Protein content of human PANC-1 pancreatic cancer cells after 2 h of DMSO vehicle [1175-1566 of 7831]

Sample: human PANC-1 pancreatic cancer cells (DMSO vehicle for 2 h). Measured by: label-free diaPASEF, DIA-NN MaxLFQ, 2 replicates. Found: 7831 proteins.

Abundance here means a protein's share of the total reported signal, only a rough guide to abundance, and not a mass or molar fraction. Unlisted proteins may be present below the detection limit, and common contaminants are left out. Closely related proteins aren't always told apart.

gene_name	protein_name	share (%)
TRA2A	Transformer-2 protein homolog alpha	0.017
UPP1	Uridine phosphorylase 1	0.017
EIF2AK2	Interferon-induced, double-stranded RNA-activated protein kinase	0.017
GCSH	Glycine cleavage system H protein, mitochondrial	0.017
CKAP5	Cytoskeleton-associated protein 5	0.016
HPCAL1	Hippocalcin-like protein 1	0.016
FOXO3	Forkhead box protein O3	0.016
LSM8	U6 snRNA-associated Sm-like protein LSm8	0.016
GPRC5A	Retinoic acid-induced protein 3	0.016
RRP15	RRP15-like protein	0.016
GFM1	Elongation factor G, mitochondrial	0.016
AKR7A2	Aflatoxin B1 aldehyde reductase member 2	0.016
RPN2	Dolichyl-diphosphooligosaccharide--protein glycosyltransferase subunit 2	0.016
RCN2	Reticulocalbin-2	0.016
PCNP	PEST proteolytic signal-containing nuclear protein	0.016
METAP2	Methionine aminopeptidase 2	0.016
POLE3	DNA polymerase epsilon subunit 3	0.016
ASPH	Aspartyl/asparaginyl beta-hydroxylase	0.016
CRYBG1	Beta/gamma crystallin domain-containing protein 1	0.016
DDX39A	ATP-dependent RNA helicase DDX39A	0.016
GEMIN4	Gem-associated protein 4	0.016
GNG12	Guanine nucleotide-binding protein G(I)/G(S)/G(O) subunit gamma-12	0.016
KPNA4	Importin subunit alpha-3	0.016
KPNA6	Importin subunit alpha-7	0.016
CD81	CD81 antigen	0.016
GMFB	Glia maturation factor beta	0.016
EXOSC10	Exosome complex component 10	0.016
HNRNPUL1	Heterogeneous nuclear ribonucleoprotein U-like protein 1	0.016
P4HA1	Prolyl 4-hydroxylase subunit alpha-1	0.016
OGA	Protein O-GlcNAcase	0.016
ZC3H15	Zinc finger CCCH domain-containing protein 15	0.016
KNTC1	Kinetochore-associated protein 1	0.016
HCFC1	Host cell factor 1	0.016
QKI	KH domain-containing RNA-binding protein QKI	0.016
RO60	RNA-binding protein RO60	0.016
CDC5L	Cell division cycle 5-like protein	0.016
DDB1	DNA damage-binding protein 1	0.016
NDUFS1	NADH-ubiquinone oxidoreductase 75 kDa subunit, mitochondrial	0.016
AAK1	AP2-associated protein kinase 1	0.016
COPS4	COP9 signalosome complex subunit 4	0.016
MTHFD1L	Monofunctional C1-tetrahydrofolate synthase, mitochondrial	0.016
PHF5A	PHD finger-like domain-containing protein 5A	0.016
LSM4	U6 snRNA-associated Sm-like protein LSm4	0.016
CCDC47	PAT complex subunit CCDC47	0.016
CMC1	COX assembly mitochondrial protein homolog	0.016
ISYNA1	Inositol-3-phosphate synthase 1	0.016
MACF1	Microtubule-actin cross-linking factor 1, isoforms 1/2/3/4/5	0.016
FAM136A	Protein FAM136A	0.016
SEPTIN10	Septin-10	0.016
H3-3A	Histone H3.3	0.016
PNP	Purine nucleoside phosphorylase	0.016
USP14	Ubiquitin carboxyl-terminal hydrolase 14	0.016
NOP10	H/ACA ribonucleoprotein complex subunit 3	0.016
PGM1	Phosphoglucomutase-1	0.015
GTF2I	General transcription factor II-I	0.015
ATP5MK	ATP synthase F(0) complex subunit k, mitochondrial	0.015
GALE	UDP-glucose 4-epimerase	0.015
SRSF5	Serine/arginine-rich splicing factor 5	0.015
DHX15	ATP-dependent RNA helicase DHX15	0.015
PCK2	Phosphoenolpyruvate carboxykinase [GTP], mitochondrial	0.015
ARPC5L	Actin-related protein 2/3 complex subunit 5-like protein	0.015
SMC4	Structural maintenance of chromosomes protein 4	0.015
TRMT10C	tRNA methyltransferase 10 homolog C	0.015
TRPM7	Transient receptor potential cation channel subfamily M member 7	0.015
UTP14A	U3 small nucleolar RNA-associated protein 14 homolog A	0.015
ADSL	Adenylosuccinate lyase	0.015
PDLIM7	PDZ and LIM domain protein 7	0.015
CTNNA1	Catenin alpha-1	0.015
LRRC47	Leucine-rich repeat-containing protein 47	0.015
NAXE	NAD(P)H-hydrate epimerase	0.015
PFAS	Phosphoribosylformylglycinamidine synthase	0.015
EIF2A	Eukaryotic translation initiation factor 2A	0.015
NNT	NAD(P) transhydrogenase, mitochondrial	0.015
DAP3	Small ribosomal subunit protein mS29	0.015
CSNK2B	Casein kinase II subunit beta	0.015
ARPC1A	Actin-related protein 2/3 complex subunit 1A	0.015
MTREX	Exosome RNA helicase MTR4	0.015
GTF2F1	General transcription factor IIF subunit 1	0.015
ATP5PF	ATP synthase peripheral stalk subunit F6, mitochondrial	0.015
SPAG9	C-Jun-amino-terminal kinase-interacting protein 4	0.015
COX6A1	Cytochrome c oxidase subunit 6A1, mitochondrial	0.015
ABLIM1	Actin-binding LIM protein 1	0.015
ACTL6A	Actin-like protein 6A	0.015
ALDH1A3	Retinaldehyde dehydrogenase 3	0.015
MRPS12	Small ribosomal subunit protein uS12m	0.015
SEC61B	Protein transport protein Sec61 subunit beta	0.015
QARS1	Glutamine--tRNA ligase	0.015
EBNA1BP2	Probable rRNA-processing protein EBP2	0.015
LZIC	Protein LZIC	0.015
CISD2	CDGSH iron-sulfur domain-containing protein 2	0.015
DNAJA2	DnaJ homolog subfamily A member 2	0.015
MRPL40	Large ribosomal subunit protein mL40	0.015
MRPS30	Large ribosomal subunit protein mL65	0.015
ACSL4	Long-chain-fatty-acid--CoA ligase 4	0.015
MBP	Myelin basic protein	0.015
NHLRC2	NHL repeat-containing protein 2	0.015
IARS2	Isoleucine--tRNA ligase, mitochondrial	0.015
SUCLG1	Succinate--CoA ligase [ADP/GDP-forming] subunit alpha, mitochondrial	0.015
IPO4	Importin-4	0.015
MCCC2	Methylcrotonoyl-CoA carboxylase beta chain, mitochondrial	0.015
IDH3B	Isocitrate dehydrogenase [NAD] subunit beta, mitochondrial	0.015
BRCA2	Breast cancer type 2 susceptibility protein	0.015
PRKAR2A	cAMP-dependent protein kinase type II-alpha regulatory subunit	0.015
CTSZ	Cathepsin Z	0.015
COPS2	COP9 signalosome complex subunit 2	0.015
CCDC6	Coiled-coil domain-containing protein 6	0.015
GNS	N-acetylglucosamine-6-sulfatase	0.015
LETM1	Mitochondrial proton/calcium exchanger protein	0.015
ELOVL5	Very long chain fatty acid elongase 5	0.015
EXOC1	Exocyst complex component 1	0.015
DFFA	DNA fragmentation factor subunit alpha	0.015
CCDC124	Coiled-coil domain-containing protein 124	0.015
MAPK12	Mitogen-activated protein kinase 12	0.015
DES	Desmin	0.015
EIPR1	EARP and GARP complex-interacting protein 1	0.015
RHPN2	Rhophilin-2	0.015
XRN2	5'-3' exoribonuclease 2	0.015
DHFR	Dihydrofolate reductase	0.015
ABCB6	ATP-binding cassette sub-family B member 6	0.015
DNASE2	Deoxyribonuclease-2-alpha	0.015
MSH3	DNA mismatch repair protein Msh3	0.015
TIPRL	TIP41-like protein	0.015
JUP	Junction plakoglobin	0.015
BAG6	Large proline-rich protein BAG6	0.015
MOB1A	MOB kinase activator 1A	0.015
UBE2C	Ubiquitin-conjugating enzyme E2 C	0.015
DTYMK	Thymidylate kinase	0.015
STX8	Syntaxin-8	0.014
MRPL19	Large ribosomal subunit protein bL19m	0.014
NAA50	N-alpha-acetyltransferase 50	0.014
STAT1	Signal transducer and activator of transcription 1-alpha/beta	0.014
RANBP2	E3 SUMO-protein ligase RanBP2	0.014
CHMP4B	Charged multivesicular body protein 4b	0.014
ARHGAP1	Rho GTPase-activating protein 1	0.014
NT5C2	Cytosolic purine 5'-nucleotidase	0.014
MTG1	Mitochondrial ribosome-associated GTPase 1	0.014
PODXL	Podocalyxin	0.014
USP28	Ubiquitin carboxyl-terminal hydrolase 28	0.014
PDHX	Pyruvate dehydrogenase protein X component, mitochondrial	0.014
PCYT1A	Choline-phosphate cytidylyltransferase A	0.014
SF3A2	Splicing factor 3A subunit 2	0.014
CRKL	Crk-like protein	0.014
GSPT2	Eukaryotic peptide chain release factor GTP-binding subunit ERF3B	0.014
EPDR1	Mammalian ependymin-related protein 1	0.014
MYG1	MYG1 exonuclease	0.014
ITGAV	Integrin alpha-V	0.014
POLR1C	DNA-directed RNA polymerases I and III subunit RPAC1	0.014
BAIAP2L1	BAR/IMD domain-containing adapter protein 2-like 1	0.014
NUP98	Nuclear pore complex protein Nup98-Nup96	0.014
CRYZ	Quinone oxidoreductase	0.014
ALDH1B1	Aldehyde dehydrogenase X, mitochondrial	0.014
SMARCE1	SWI/SNF-related matrix-associated actin-dependent regulator of chromatin subfamily E member 1	0.014
LGALS3	Galectin-3	0.014
NIFK	MKI67 FHA domain-interacting nucleolar phosphoprotein	0.014
UBAP2	Ubiquitin-associated protein 2	0.014
RHEB	GTP-binding protein Rheb	0.014
FBXL18	F-box/LRR-repeat protein 18	0.014
XPO5	Exportin-5	0.014
SH3KBP1	SH3 domain-containing kinase-binding protein 1	0.014
SRP68	Signal recognition particle subunit SRP68	0.014
ESF1	ESF1 homolog	0.014
CAPG	Macrophage-capping protein	0.014
LONP1	Lon protease homolog, mitochondrial	0.014
PGAM5	Serine/threonine-protein phosphatase PGAM5, mitochondrial	0.014
PSMD10	26S proteasome non-ATPase regulatory subunit 10	0.014
GSTK1	Glutathione S-transferase kappa 1	0.014
CYFIP1	Cytoplasmic FMR1-interacting protein 1	0.014
PFDN4	Prefoldin subunit 4	0.014
WDR75	WD repeat-containing protein 75	0.014
USO1	General vesicular transport factor p115	0.014
RAE1	mRNA export factor RAE1	0.014
TOMM6	Mitochondrial import receptor subunit TOM6 homolog	0.014
EML4	Echinoderm microtubule-associated protein-like 4	0.014
SAMD4B	Protein Smaug homolog 2	0.014
PSMD14	26S proteasome non-ATPase regulatory subunit 14	0.014
PSMD8	26S proteasome non-ATPase regulatory subunit 8	0.014
INF2	Inverted formin-2	0.014
SHTN1	Shootin-1	0.014
RECQL	ATP-dependent DNA helicase Q1	0.014
MAP7D1	MAP7 domain-containing protein 1	0.014
ABI1	Abl interactor 1	0.014
SF3B6	Splicing factor 3B subunit 6	0.014
OPA1	Dynamin-like GTPase OPA1, mitochondrial	0.014
MRPS28	Small ribosomal subunit protein bS1m	0.014
ADGRE5	Adhesion G protein-coupled receptor E5	0.014
ATP6V1G1	V-type proton ATPase subunit G 1	0.014
RPE	Ribulose-phosphate 3-epimerase	0.014
AKR1B1	Aldo-keto reductase family 1 member B1	0.014
MRPS22	Small ribosomal subunit protein mS22	0.014
CTBP1	C-terminal-binding protein 1	0.014
NDUFV1	NADH dehydrogenase [ubiquinone] flavoprotein 1, mitochondrial	0.014
ABRACL	Costars family protein ABRACL	0.014
SMNDC1	Survival of motor neuron-related-splicing factor 30	0.014
NAA10	N-alpha-acetyltransferase 10	0.014
ARMC1	Armadillo repeat-containing protein 1	0.014
SNX2	Sorting nexin-2	0.014
NTAQ1	Protein N-terminal glutamine amidohydrolase	0.014
PRPSAP1	Phosphoribosyl pyrophosphate synthase-associated protein 1	0.014
WDR77	Methylosome protein WDR77	0.014
CD2AP	CD2-associated protein	0.014
VPS4B	Vacuolar protein sorting-associated protein 4B	0.014
HIBADH	3-hydroxyisobutyrate dehydrogenase, mitochondrial	0.014
PPME1	Protein phosphatase methylesterase 1	0.014
RPRD1B	Regulation of nuclear pre-mRNA domain-containing protein 1B	0.014
SEC63	Translocation protein SEC63 homolog	0.013
TRAF7	E3 ubiquitin-protein ligase TRAF7	0.013
CLINT1	Clathrin interactor 1	0.013
ARMC6	Armadillo repeat-containing protein 6	0.013
ACAD9	Complex I assembly factor ACAD9, mitochondrial	0.013
MRPS18B	Small ribosomal subunit protein mS40	0.013
NUCB1	Nucleobindin-1	0.013
NDUFB4	NADH dehydrogenase [ubiquinone] 1 beta subcomplex subunit 4	0.013
CWC22	Pre-mRNA-splicing factor CWC22 homolog	0.013
RPL7L1	Ribosomal protein uL30-like	0.013
PTPRF	Receptor-type tyrosine-protein phosphatase F	0.013
SRPRA	Signal recognition particle receptor subunit alpha	0.013
SLC25A10	Mitochondrial dicarboxylate carrier	0.013
TAX1BP3	Tax1-binding protein 3	0.013
NIPSNAP1	Protein NipSnap homolog 1	0.013
UBQLN2	Ubiquilin-2	0.013
NDUFS3	NADH dehydrogenase [ubiquinone] iron-sulfur protein 3, mitochondrial	0.013
SMN1	Survival motor neuron protein	0.013
PRPF4	U4/U6 small nuclear ribonucleoprotein Prp4	0.013
ELOVL1	Very long chain fatty acid elongase 1	0.013
DENR	Density-regulated protein	0.013
ERLIN1	Erlin-1	0.013
GCLM	Glutamate--cysteine ligase regulatory subunit	0.013
SMAP	Small acidic protein	0.013
MRPL21	Large ribosomal subunit protein bL21m	0.013
NSF	Vesicle-fusing ATPase	0.013
NFKBIB	NF-kappa-B inhibitor beta	0.013
RNPEP	Aminopeptidase B	0.013
HDGFL2	Hepatoma-derived growth factor-related protein 2	0.013
KCMF1	E3 ubiquitin-protein ligase KCMF1	0.013
PLEKHG2	Pleckstrin homology domain-containing family G member 2	0.013
MTA2	Metastasis-associated protein MTA2	0.013
SH3PXD2B	SH3 and PX domain-containing protein 2B	0.013
QTRT1	Queuine tRNA-ribosyltransferase catalytic subunit 1	0.013
ISOC2	Isochorismatase domain-containing protein 2	0.013
GOLGB1	Golgin subfamily B member 1	0.013
MRPL43	Large ribosomal subunit protein mL43	0.013
MRPL47	Large ribosomal subunit protein uL29m	0.013
NUDT5	ADP-sugar pyrophosphatase	0.013
PTPN1	Tyrosine-protein phosphatase non-receptor type 1	0.013
RRM1	Ribonucleoside-diphosphate reductase large subunit	0.013
CDC42SE2	CDC42 small effector protein 2	0.013
REEP5	Receptor expression-enhancing protein 5	0.013
UGP2	UTP--glucose-1-phosphate uridylyltransferase	0.013
NDUFS6	NADH dehydrogenase [ubiquinone] iron-sulfur protein 6, mitochondrial	0.013
PGP	Glycerol-3-phosphate phosphatase	0.013
DDX47	Probable ATP-dependent RNA helicase DDX47	0.013
MIEN1	Migration and invasion enhancer 1	0.013
EVPL	Envoplakin	0.013
SMARCC2	SWI/SNF complex subunit SMARCC2	0.013
RELA	Transcription factor p65	0.013
MRPL23	Large ribosomal subunit protein uL23m	0.013
SMAD3	Mothers against decapentaplegic homolog 3	0.013
CHMP5	Charged multivesicular body protein 5	0.013
ADAR	Double-stranded RNA-specific adenosine deaminase	0.013
NDUFS7	NADH dehydrogenase [ubiquinone] iron-sulfur protein 7, mitochondrial	0.013
ATP5IF1	ATPase inhibitor, mitochondrial	0.013
HSD17B4	Peroxisomal multifunctional enzyme type 2	0.013
DDX23	Probable ATP-dependent RNA helicase DDX23	0.013
LYPLA1	Acyl-protein thioesterase 1	0.013
PDHA1	Pyruvate dehydrogenase E1 component subunit alpha, somatic form, mitochondrial	0.013
FTH1	Ferritin heavy chain	0.013
VPS26A	Vacuolar protein sorting-associated protein 26A	0.013
ATPAF1	ATP synthase mitochondrial F1 complex assembly factor 1	0.013
FAM98B	Protein FAM98B	0.013
FLII	Protein flightless-1 homolog	0.013
ECHDC1	Ethylmalonyl-CoA decarboxylase	0.013
FAM133B	Protein FAM133B	0.013
NUP54	Nucleoporin p54	0.013
SEC23IP	SEC23-interacting protein	0.013
HEMK2	Methyltransferase HEMK2	0.013
SMG1	Serine/threonine-protein kinase SMG1	0.013
GFUS	GDP-L-fucose synthase	0.013
HEXIM1	Protein HEXIM1	0.013
CALM1	Calmodulin-1	0.013
ACAT2	Acetyl-CoA acetyltransferase, cytosolic	0.013
HMOX1	Heme oxygenase 1	0.013
SART1	U4/U6.U5 tri-snRNP-associated protein 1	0.013
CIRBP	Cold-inducible RNA-binding protein	0.013
KMO	Kynurenine 3-monooxygenase	0.013
TWF1	Twinfilin-1	0.013
NUP35	Nucleoporin NUP35	0.013
PHF6	PHD finger protein 6	0.013
SDF2L1	Stromal cell-derived factor 2-like protein 1	0.013
ABCD3	ATP-binding cassette sub-family D member 3	0.013
KRR1	KRR1 small subunit processome component homolog	0.013
TRIP12	E3 ubiquitin-protein ligase TRIP12	0.012
HSD17B12	Very-long-chain 3-oxoacyl-CoA reductase	0.012
MRTO4	mRNA turnover protein 4 homolog	0.012
PTPN11	Tyrosine-protein phosphatase non-receptor type 11	0.012
AGPS	Alkyldihydroxyacetonephosphate synthase, peroxisomal	0.012
TBL1XR1	F-box-like/WD repeat-containing protein TBL1XR1	0.012
GTPBP4	GTP-binding protein 4	0.012
UFC1	Ubiquitin-fold modifier-conjugating enzyme 1	0.012
APEH	Acylamino-acid-releasing enzyme	0.012
STAU1	Double-stranded RNA-binding protein Staufen homolog 1	0.012
UBA5	Ubiquitin-like modifier-activating enzyme 5	0.012
SUPT4H1	Transcription elongation factor SPT4	0.012
PITRM1	Presequence protease, mitochondrial	0.012
MBNL2	Muscleblind-like protein 2	0.012
SH3GLB1	Endophilin-B1	0.012
PSMD5	26S proteasome non-ATPase regulatory subunit 5	0.012
MYBBP1A	Myb-binding protein 1A	0.012
VAMP7	Vesicle-associated membrane protein 7	0.012
LYAR	Cell growth-regulating nucleolar protein	0.012
NDUFAF2	NADH dehydrogenase [ubiquinone] 1 alpha subcomplex assembly factor 2	0.012
KLC2	Kinesin light chain 2	0.012
FKBP9	Peptidyl-prolyl cis-trans isomerase FKBP9	0.012
MRPL15	Large ribosomal subunit protein uL15m	0.012
PUS7	Pseudouridylate synthase 7 homolog	0.012
UBASH3B	Ubiquitin-associated and SH3 domain-containing protein B	0.012
METAP1	Methionine aminopeptidase 1	0.012
ACAA2	3-ketoacyl-CoA thiolase, mitochondrial	0.012
SBDS	Ribosome maturation protein SBDS	0.012
TNKS1BP1	182 kDa tankyrase-1-binding protein	0.012
NAA15	N-alpha-acetyltransferase 15, NatA auxiliary subunit	0.012
EIF2B5	Translation initiation factor eIF2B subunit epsilon	0.012
NPC2	NPC intracellular cholesterol transporter 2	0.012
TESMIN	Tesmin	0.012
GRB2	Growth factor receptor-bound protein 2	0.012
NT5DC1	5'-nucleotidase domain-containing protein 1	0.012
SMC1A	Structural maintenance of chromosomes protein 1A	0.012
OSBPL8	Oxysterol-binding protein-related protein 8	0.012
PIN1	Peptidyl-prolyl cis-trans isomerase NIMA-interacting 1	0.012
CKS2	Cyclin-dependent kinases regulatory subunit 2	0.012
WDR12	Ribosome biogenesis protein WDR12	0.012
NOMO1	BOS complex subunit NOMO1	0.012
VPS35	Vacuolar protein sorting-associated protein 35	0.012
LRRK1	Leucine-rich repeat serine/threonine-protein kinase 1	0.012
SLC25A6	ADP/ATP translocase 3	0.012
IK	Protein Red	0.012
U2SURP	U2 snRNP-associated SURP motif-containing protein	0.012
ALDH9A1	4-trimethylaminobutyraldehyde dehydrogenase	0.012
POLR1G	DNA-directed RNA polymerase I subunit RPA34	0.012
RPA2	Replication protein A 32 kDa subunit	0.012
SPCS2	Signal peptidase complex subunit 2	0.012
RAB8A	Ras-related protein Rab-8A	0.012
GSTT1	Glutathione S-transferase theta-1	0.012
PEX5	Peroxisomal targeting signal 1 receptor	0.012
SLC25A24	Mitochondrial adenyl nucleotide antiporter SLC25A24	0.012
RRP12	RRP12-like protein	0.012
CPSF6	Cleavage and polyadenylation specificity factor subunit 6	0.012
DDX50	ATP-dependent RNA helicase DDX50	0.012
CTBP2	C-terminal-binding protein 2	0.012
CAP2	Adenylyl cyclase-associated protein 2	0.012
ARHGDIB	Rho GDP-dissociation inhibitor 2	0.012
H3C15	Histone H3.2	0.012
IVD	Isovaleryl-CoA dehydrogenase, mitochondrial	0.012
SNX5	Sorting nexin-5	0.012
ECE1	Endothelin-converting enzyme 1	0.012
PPIG	Peptidyl-prolyl cis-trans isomerase G	0.012
P4HA2	Prolyl 4-hydroxylase subunit alpha-2	0.012
FUBP3	Far upstream element-binding protein 3	0.012
MYO6	Unconventional myosin-VI	0.012
IDE	Insulin-degrading enzyme	0.012
HDAC1	Histone deacetylase 1	0.012
VASP	Vasodilator-stimulated phosphoprotein	0.012
PGLS	6-phosphogluconolactonase	0.012
PIP4K2C	Phosphatidylinositol 5-phosphate 4-kinase type-2 gamma	0.012
PDRG1	p53 and DNA damage-regulated protein 1	0.012
PPIE	Peptidyl-prolyl cis-trans isomerase E	0.012
ARL2	ADP-ribosylation factor-like protein 2	0.012
TMED9	Transmembrane emp24 domain-containing protein 9	0.012
ENY2	Transcription and mRNA export factor ENY2	0.012
SWAP70	Switch-associated protein 70	0.012
MRE11	Double-strand break repair protein MRE11	0.012
WBP11	WW domain-binding protein 11	0.012
NUP93	Nuclear pore complex protein Nup93	0.012
PPID	Peptidyl-prolyl cis-trans isomerase D	0.012
PCLAF	PCNA-associated factor	0.012
NDUFAF3	NADH dehydrogenase [ubiquinone] 1 alpha subcomplex assembly factor 3	0.012
SEC62	Translocation protein SEC62	0.012
KIF4A	Chromosome-associated kinesin KIF4A	0.012
DDX56	Probable ATP-dependent RNA helicase DDX56	0.012
NIBAN2	Protein Niban 2	0.012
UBTF	Nucleolar transcription factor 1	0.012
NIF3L1	NIF3-like protein 1	0.012
H1-10	Histone H1.10	0.012
POLR1F	DNA-directed RNA polymerase I subunit RPA43	0.012
UCHL3	Ubiquitin carboxyl-terminal hydrolase isozyme L3	0.012
RPA1	Replication protein A 70 kDa DNA-binding subunit	0.012
C11orf68	UPF0696 protein C11orf68	0.012
MRPL24	Large ribosomal subunit protein uL24m	0.012
GET3	ATPase GET3	0.012
SRP54	Signal recognition particle subunit SRP54	0.012
DDX42	ATP-dependent RNA helicase DDX42	0.012
PYCR2	Pyrroline-5-carboxylate reductase 2	0.012
PDCD6	Programmed cell death protein 6	0.012